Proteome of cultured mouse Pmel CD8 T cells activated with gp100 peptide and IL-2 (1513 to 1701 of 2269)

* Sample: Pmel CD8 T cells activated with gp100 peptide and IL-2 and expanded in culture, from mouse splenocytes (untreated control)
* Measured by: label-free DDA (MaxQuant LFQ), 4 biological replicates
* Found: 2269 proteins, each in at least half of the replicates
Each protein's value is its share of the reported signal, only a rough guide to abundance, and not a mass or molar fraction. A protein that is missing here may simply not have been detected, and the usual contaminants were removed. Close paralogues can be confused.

| rank | gene name | protein name | abundance (ppm) | detected in |
| --- | --- | --- | --- | --- |
| 1513 | Mdp1 | Magnesium-dependent phosphatase 1 | 65 | 3/4 |
| 1514 | Exosc7 | Exosome complex exonuclease RRP42 | 65 | 3/4 |
| 1515 | Prpf6 | Pre-mRNA-processing factor 6 | 65 | 4/4 |
| 1516 | Mical1 | [F-actin]-monooxygenase MICAL1 | 65 | 4/4 |
| 1517 | Tbc1d15 | TBC1 domain family member 15 | 65 | 4/4 |
| 1518 | Stat6 | Signal transducer and transcription activator 6 | 65 | 4/4 |
| 1519 | Myef2 | Myelin expression factor 2 | 65 | 4/4 |
| 1520 | Acin1 | Apoptotic chromatin condensation inducer in the nucleus | 64 | 4/4 |
| 1521 | Bop1 | Ribosome biogenesis protein BOP1 | 64 | 4/4 |
| 1522 | Lsm4 | U6 snRNA-associated Sm-like protein LSm4 | 64 | 4/4 |
| 1523 | Bclaf1 | Bcl-2-associated transcription factor 1 | 64 | 4/4 |
| 1524 | Pepd | Xaa-Pro dipeptidase | 64 | 4/4 |
| 1525 | Mapkapk2 | MAP kinase-activated protein kinase 2 | 64 | 4/4 |
| 1526 | Ndufa9 | NADH dehydrogenase [ubiquinone] 1 alpha subcomplex subunit 9, mitochondrial | 64 | 4/4 |
| 1527 | Cops7b | COP9 signalosome complex subunit 7b | 64 | 3/4 |
| 1528 | Pqbp1 | Polyglutamine-binding protein 1 | 64 | 4/4 |
| 1529 | Pitpnb | Phosphatidylinositol transfer protein beta isoform | 64 | 4/4 |
| 1530 | Oga | Protein O-GlcNAcase | 64 | 4/4 |
| 1531 | Kif2c | Kinesin-like protein KIF2C | 64 | 4/4 |
| 1532 | Ptpn2 | Tyrosine-protein phosphatase non-receptor type 2 | 64 | 4/4 |
| 1533 | Mrps27 | Small ribosomal subunit protein mS27 | 64 | 4/4 |
| 1534 | Ptprcap | Protein tyrosine phosphatase receptor type C-associated protein | 63 | 3/4 |
| 1535 | Nol7 | U3 small nucleolar RNA-associated protein NOL7 | 63 | 4/4 |
| 1536 | Bccip | BRCA2 and CDKN1A-interacting protein | 63 | 3/4 |
| 1537 | Sf3b5 | Splicing factor 3B subunit 5 | 63 | 4/4 |
| 1538 | Zpr1 | Zinc finger protein ZPR1 | 63 | 4/4 |
| 1539 | Nudcd3 | NudC domain-containing protein 3 | 63 | 4/4 |
| 1540 | Nat10 | RNA cytidine acetyltransferase | 63 | 4/4 |
| 1541 | Ube3a | Ubiquitin-protein ligase E3A | 62 | 4/4 |
| 1542 | Man2a1 | Alpha-mannosidase 2 | 62 | 4/4 |
| 1543 | Gemin5 | Gem-associated protein 5 | 62 | 4/4 |
| 1544 | Vta1 | Vacuolar protein sorting-associated protein VTA1 homolog | 62 | 4/4 |
| 1545 | Grcc10 | Protein C10 | 62 | 4/4 |
| 1546 | Polr2a | DNA-directed RNA polymerase II subunit RPB1 | 62 | 4/4 |
| 1547 | Ppa2 | Inorganic pyrophosphatase 2, mitochondrial | 62 | 4/4 |
| 1548 | Aldh16a1 | Aldehyde dehydrogenase family 16 member A1 | 62 | 4/4 |
| 1549 | Atxn10 | Ataxin-10 | 61 | 4/4 |
| 1550 | Slc1a5 | Neutral amino acid transporter B(0) | 61 | 4/4 |
| 1551 | Dock11 | Dedicator of cytokinesis protein 11 | 61 | 4/4 |
| 1552 | Dync1i2 | Cytoplasmic dynein 1 intermediate chain 2 | 61 | 4/4 |
| 1553 | Dtymk | Thymidylate kinase | 61 | 4/4 |
| 1554 | Ngly1 | Peptide-N(4)-(N-acetyl-beta-glucosaminyl)asparagine amidase | 61 | 3/4 |
| 1555 | Ndrg2 | Protein NDRG2 | 61 | 4/4 |
| 1556 | Glb1 | Beta-galactosidase | 61 | 4/4 |
| 1557 | Ppp1r14b | Protein phosphatase 1 regulatory subunit 14B | 61 | 4/4 |
| 1558 | Wnk1 | Serine/threonine-protein kinase WNK1 | 61 | 4/4 |
| 1559 | Pih1d1 | PIH1 domain-containing protein 1 | 61 | 4/4 |
| 1560 | Dnaja3 | DnaJ homolog subfamily A member 3, mitochondrial | 61 | 4/4 |
| 1561 | Acsf3 | Malonate--CoA ligase ACSF3, mitochondrial | 60 | 3/4 |
| 1562 | Zcchc8 | Zinc finger CCHC domain-containing protein 8 | 60 | 4/4 |
| 1563 | Ap3b1 | AP-3 complex subunit beta-1 | 60 | 4/4 |
| 1564 | Trpv2 | Transient receptor potential cation channel subfamily V member 2 | 60 | 4/4 |
| 1565 | Ctsb | Cathepsin B | 60 | 4/4 |
| 1566 | Cbl | E3 ubiquitin-protein ligase CBL | 60 | 4/4 |
| 1567 | Atad3a | ATPase family AAA domain-containing protein 3A | 60 | 4/4 |
| 1568 | Memo1 | Protein MEMO1 | 60 | 4/4 |
| 1569 | Gabpa | GA-binding protein alpha chain | 60 | 4/4 |
| 1570 | Ints3 | Integrator complex subunit 3 | 60 | 4/4 |
| 1571 | Wapl | Wings apart-like protein homolog | 60 | 4/4 |
| 1572 | Gmds | GDP-mannose 4,6 dehydratase | 60 | 4/4 |
| 1573 | Gtpbp4 | GTP-binding protein 4 | 60 | 4/4 |
| 1574 | Nup214 | Nuclear pore complex protein Nup214 | 60 | 4/4 |
| 1575 | Xpot | Exportin-T | 60 | 4/4 |
| 1576 | Gnl3 | Guanine nucleotide-binding protein-like 3 | 59 | 4/4 |
| 1577 | Arl2 | ADP-ribosylation factor-like protein 2 | 59 | 4/4 |
| 1578 | Rps6ka1 | Ribosomal protein S6 kinase alpha-1 | 59 | 4/4 |
| 1579 | Helb | DNA helicase B | 59 | 4/4 |
| 1580 | Mrpl21 | Large ribosomal subunit protein bL21m | 59 | 3/4 |
| 1581 | Usp4 | Ubiquitin carboxyl-terminal hydrolase 4 | 59 | 4/4 |
| 1582 | Gigyf2 | GRB10-interacting GYF protein 2 | 59 | 4/4 |
| 1583 | Setd3 | Actin-histidine N-methyltransferase | 59 | 4/4 |
| 1584 | Idh1 | Isocitrate dehydrogenase [NADP] cytoplasmic | 59 | 3/4 |
| 1585 | Top1 | DNA topoisomerase 1 | 59 | 4/4 |
| 1586 | Hdac7 | Histone deacetylase 7 | 59 | 4/4 |
| 1587 | Pgm2 | Phosphopentomutase | 59 | 4/4 |
| 1588 | Isy1 | Pre-mRNA-splicing factor ISY1 homolog | 58 | 4/4 |
| 1589 | Usp25 | Ubiquitin carboxyl-terminal hydrolase 25 | 58 | 4/4 |
| 1590 | Smarcc2 | SWI/SNF complex subunit SMARCC2 | 58 | 4/4 |
| 1591 | Aldh2 | Aldehyde dehydrogenase, mitochondrial | 58 | 4/4 |
| 1592 | Tnpo3 | Transportin-3 | 58 | 4/4 |
| 1593 | Ndufb10 | NADH dehydrogenase [ubiquinone] 1 beta subcomplex subunit 10 | 58 | 3/4 |
| 1594 | Sart3 | Spliceosome associated factor 3, U4/U6 recycling protein | 58 | 4/4 |
| 1595 | Rsl1d1 | Ribosomal L1 domain-containing protein 1 | 58 | 4/4 |
| 1596 | Flnb | Filamin-B | 57 | 4/4 |
| 1597 | Wdr18 | WD repeat-containing protein 18 | 57 | 4/4 |
| 1598 | Prp4k | Serine/threonine-protein kinase PRP4 homolog | 57 | 3/4 |
| 1599 | Spr | Sepiapterin reductase | 57 | 2/4 |
| 1600 | Smndc1 | Survival of motor neuron-related-splicing factor 30 | 57 | 4/4 |
| 1601 | Napg | Gamma-soluble NSF attachment protein | 57 | 4/4 |
| 1602 | Stt3b | Dolichyl-diphosphooligosaccharide--protein glycosyltransferase subunit STT3B | 57 | 4/4 |
| 1603 | Ttll12 | Tubulin--tyrosine ligase-like protein 12 | 57 | 4/4 |
| 1604 | Gvin1 | Interferon-induced very large GTPase 1 | 57 | 4/4 |
| 1605 | Nrbp1 | Nuclear receptor-binding protein | 57 | 4/4 |
| 1606 | Pc | Pyruvate carboxylase, mitochondrial | 57 | 4/4 |
| 1607 | Elac2 | Zinc phosphodiesterase ELAC protein 2 | 57 | 4/4 |
| 1608 | Pdpk1 | 3-phosphoinositide-dependent protein kinase 1 | 57 | 4/4 |
| 1609 | Asrgl1 | Isoaspartyl peptidase/L-asparaginase | 57 | 4/4 |
| 1610 | Shcbp1 | SHC SH2 domain-binding protein 1 | 57 | 4/4 |
| 1611 | Cul4b | Cullin-4B | 56 | 4/4 |
| 1612 | Ap1g1 | AP-1 complex subunit gamma-1 | 56 | 4/4 |
| 1613 | Dcun1d1 | DCN1-like protein 1 | 56 | 4/4 |
| 1614 | Sra1 | Steroid receptor RNA activator 1 | 56 | 4/4 |
| 1615 | Cdc123 | Translation initiation factor eIF2 assembly protein | 56 | 4/4 |
| 1616 | Cnot2 | CCR4-NOT transcription complex subunit 2 | 56 | 4/4 |
| 1617 | Nxf1 | Nuclear RNA export factor 1 | 55 | 4/4 |
| 1618 | Smarcb1 | SWI/SNF-related matrix-associated actin-dependent regulator of chromatin subfamily B member 1 | 55 | 4/4 |
| 1619 | Rpl34 | Large ribosomal subunit protein eL34 | 55 | 4/4 |
| 1620 | Atg4b | Cysteine protease ATG4B | 55 | 3/4 |
| 1621 | Irf2bp2 | Interferon regulatory factor 2-binding protein 2 | 55 | 4/4 |
| 1622 | Poldip3 | Polymerase delta-interacting protein 3 | 55 | 4/4 |
| 1623 | Iqgap2 | Ras GTPase-activating-like protein IQGAP2 | 55 | 4/4 |
| 1624 | Ddx27 | Probable ATP-dependent RNA helicase DDX27 | 55 | 4/4 |
| 1625 | Ddx18 | ATP-dependent RNA helicase DDX18 | 55 | 4/4 |
| 1626 | Rad23a | UV excision repair protein RAD23 homolog A | 55 | 4/4 |
| 1627 | Ftl1 | Ferritin light chain 1 | 55 | 2/4 |
| 1628 | Setd7 | Histone-lysine N-methyltransferase SETD7 | 55 | 3/4 |
| 1629 | Prps1 | Ribose-phosphate pyrophosphokinase 1 | 54 | 4/4 |
| 1630 | Plekha2 | Pleckstrin homology domain-containing family A member 2 | 54 | 4/4 |
| 1631 | Bcat1 | Branched-chain-amino-acid aminotransferase, cytosolic | 54 | 4/4 |
| 1632 | Elf1 | ETS-related transcription factor Elf-1 | 54 | 3/4 |
| 1633 | Ppp3cb/Ppp3ca/Ppp3cc | Serine/threonine-protein phosphatase 2B catalytic subunit beta isoform | 54 | 3/4 |
| 1634 | Ppt1 | Palmitoyl-protein thioesterase 1 | 54 | 4/4 |
| 1635 | Tom1 | Target of Myb1 membrane trafficking protein | 54 | 4/4 |
| 1636 | Hp1bp3 | Heterochromatin protein 1-binding protein 3 | 54 | 4/4 |
| 1637 | Uap1 | UDP-N-acetylhexosamine pyrophosphorylase | 54 | 4/4 |
| 1638 | Mbd3 | Methyl-CpG-binding domain protein 3 | 54 | 4/4 |
| 1639 | Tigar | Fructose-2,6-bisphosphatase TIGAR | 53 | 4/4 |
| 1640 | Ap1s1 | AP-1 complex subunit sigma-1A | 53 | 4/4 |
| 1641 | Ubxn4 | UBX domain-containing protein 4 | 53 | 3/4 |
| 1642 | Abcd3 | ATP-binding cassette sub-family D member 3 | 53 | 4/4 |
| 1643 | Clasp2 | CLIP-associating protein 2 | 53 | 4/4 |
| 1644 | Ddx20 | Probable ATP-dependent RNA helicase DDX20 | 53 | 4/4 |
| 1645 | Nsdhl | Sterol-4-alpha-carboxylate 3-dehydrogenase, decarboxylating | 53 | 4/4 |
| 1646 | Noc4l | Nucleolar complex protein 4 homolog | 53 | 4/4 |
| 1647 | Hypk | Huntingtin-interacting protein K | 53 | 4/4 |
| 1648 | Kif11 | Kinesin-like protein KIF11 | 53 | 4/4 |
| 1649 | Qrich1 | Transcriptional regulator QRICH1 | 53 | 4/4 |
| 1650 | Cpsf2 | Cleavage and polyadenylation specificity factor subunit 2 | 53 | 3/4 |
| 1651 | Rbm15 | RNA-binding protein 15 | 53 | 4/4 |
| 1652 | Ldlr | Low-density lipoprotein receptor | 53 | 4/4 |
| 1653 | Ilk | Scaffold protein ILK | 53 | 4/4 |
| 1654 | Cep55 | Centrosomal protein of 55 kDa | 52 | 4/4 |
| 1655 | Prkca | Protein kinase C alpha type | 52 | 4/4 |
| 1656 | Las1l | Ribosomal biogenesis protein LAS1L | 52 | 4/4 |
| 1657 | Sephs1 | Selenide, water dikinase 1 | 52 | 4/4 |
| 1658 | Osbpl8 | Oxysterol-binding protein-related protein 8 | 52 | 4/4 |
| 1659 | Ubr4 | E3 ubiquitin-protein ligase UBR4 | 51 | 4/4 |
| 1660 | Xpo5 | Exportin-5 | 51 | 4/4 |
| 1661 | Lmf2 | Lipase maturation factor 2 | 51 | 4/4 |
| 1662 | Rassf2/Rassf4 | Ras association domain-containing protein 2 | 51 | 4/4 |
| 1663 | Cdc40 | Pre-mRNA-processing factor 17 | 51 | 4/4 |
| 1664 | Rab21 | Ras-related protein Rab-21 | 51 | 4/4 |
| 1665 | Ubl7 | Ubiquitin-like protein 7 | 51 | 4/4 |
| 1666 | Tgm2 | Protein-glutamine gamma-glutamyltransferase 2 | 50 | 4/4 |
| 1667 | Abcc1 | Multidrug resistance-associated protein 1 | 50 | 2/4 |
| 1668 | Dnajc21 | DnaJ homolog subfamily C member 21 | 50 | 4/4 |
| 1669 | Nrdc | Nardilysin | 50 | 4/4 |
| 1670 | Hmgcl | Hydroxymethylglutaryl-CoA lyase, mitochondrial | 50 | 4/4 |
| 1671 | Tbrg4 | FAST kinase domain-containing protein 4 | 50 | 4/4 |
| 1672 | Xpo7 | Exportin-7 | 50 | 4/4 |
| 1673 | Atp6v1c1 | V-type proton ATPase subunit C 1 | 49 | 4/4 |
| 1674 | Gatad2b | Transcriptional repressor p66-beta | 49 | 4/4 |
| 1675 | Ldhb | L-lactate dehydrogenase B chain | 49 | 4/4 |
| 1676 | Usp15 | Ubiquitin carboxyl-terminal hydrolase 15 | 49 | 4/4 |
| 1677 | Ptpn11 | Tyrosine-protein phosphatase non-receptor type 11 | 49 | 4/4 |
| 1678 | Arfgap1 | ADP-ribosylation factor GTPase-activating protein 1 | 49 | 4/4 |
| 1679 | Sart1 | U4/U6.U5 tri-snRNP-associated protein 1 | 49 | 4/4 |
| 1680 | Tbl1xr1 | F-box-like/WD repeat-containing protein TBL1XR1 | 49 | 4/4 |
| 1681 | Ralb/Rala | Ras-related protein Ral-B | 49 | 4/4 |
| 1682 | Pin4 | Peptidyl-prolyl cis-trans isomerase NIMA-interacting 4 | 49 | 3/4 |
| 1683 | Fam114a2 | Protein FAM114A2 | 49 | 4/4 |
| 1684 | Trmt5 | tRNA (guanine(37)-N(1))-methyltransferase | 49 | 4/4 |
| 1685 | Nmt2 | Glycylpeptide N-tetradecanoyltransferase 2 | 49 | 4/4 |
| 1686 | Clip1 | CAP-Gly domain-containing linker protein 1 | 49 | 4/4 |
| 1687 | Sp1 | Transcription factor Sp1 | 49 | 4/4 |
| 1688 | Mtx2 | Metaxin-2 | 48 | 4/4 |
| 1689 | Commd3 | COMM domain-containing protein 3 | 48 | 4/4 |
| 1690 | Eif2d | Eukaryotic translation initiation factor 2D | 48 | 4/4 |
| 1691 | Stag2 | Cohesin subunit SA-2 | 48 | 4/4 |
| 1692 | Nol10 | Nucleolar protein 10 | 48 | 4/4 |
| 1693 | Ntmt1 | N-terminal Xaa-Pro-Lys N-methyltransferase 1 | 48 | 4/4 |
| 1694 | Emd | Emerin | 48 | 4/4 |
| 1695 | Snf8 | Vacuolar-sorting protein SNF8 | 48 | 4/4 |
| 1696 | Bud31 | Protein BUD31 homolog | 48 | 3/4 |
| 1697 | Rad50 | DNA repair protein RAD50 | 48 | 4/4 |
| 1698 | Ccna2 | Cyclin-A2 | 48 | 4/4 |
| 1699 | Tm9sf3 | Transmembrane 9 superfamily member 3 | 47 | 4/4 |
| 1700 | Ash2l | Set1/Ash2 histone methyltransferase complex subunit ASH2 | 47 | 4/4 |
| 1701 | Igbp1 | Immunoglobulin-binding protein 1 | 47 | 4/4 |